## Small molecules in cecal contents of germ-free Swiss Webster mice

Cecal contents were collected from germ-free male Swiss Webster mice kept in isolators on standard chow, as the uncolonized control for a defined-community experiment. Samples were taken from three sections of each cecum and analyzed by HILIC LC-MS in positive mode, with compounds assigned against a library of authentic standards. Without gut bacteria, the cecum holds undegraded diet components and host secretions.

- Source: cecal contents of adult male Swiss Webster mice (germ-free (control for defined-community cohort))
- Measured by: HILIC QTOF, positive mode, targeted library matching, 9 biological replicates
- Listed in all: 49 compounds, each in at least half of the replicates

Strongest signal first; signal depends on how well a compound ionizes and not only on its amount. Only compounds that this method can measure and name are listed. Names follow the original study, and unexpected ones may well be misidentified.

- Choline
- Creatinine
- Arginine
- Leucine or Norleucine
- Phenylalanine
- Threonine
- Lysine
- Glycerophosphocholine
- Raffinose
- N6,N6,N6-Trimethyllysine
- Creatine
- Glutamine
- Histidine
- Betaine
- Glutamic acid
- Methylnicotinic acid
- Carnitine
- Asparagine
- Aspartyl-phenylalanine
- 1-Aminocyclopropane-1-carboxylic acid
- Tryptophan
- Methionine
- N-Acetyllysine
- Phenylethanolamine
- Linolenic acid
- Cytosine
- Corticosterone or Reichstein's substance S
- Tyrosine
- Adipic acid
- Aspartic acid
- Glucosamine
- 5-Methoxyindole-3-acetic acid
- 5-Methylcytosine
- Ferulic acid
- Deoxycytidine
- Cinnamic acid
- Acetylcholine
- Spermine
- Cortisone
- 5,6-Dihydrothymine
- Tauroursodeoxycholic acid
- 5-Valerolactone
- Trigonelline
- Catechol
- Ornithine
- Heptanoic acid
- 3,5-Dimethoxyphenol
- Carnosine
- Taurine

Choline and creatinine give by far the strongest signals, followed by free amino acids such as arginine, leucine and phenylalanine. Raffinose, a dietary oligosaccharide that mammals cannot digest, is among the top ten, as expected without bacteria to ferment it. Signal strength in positive-mode electrospray depends on how well each compound ionizes, so ranks are not direct amounts.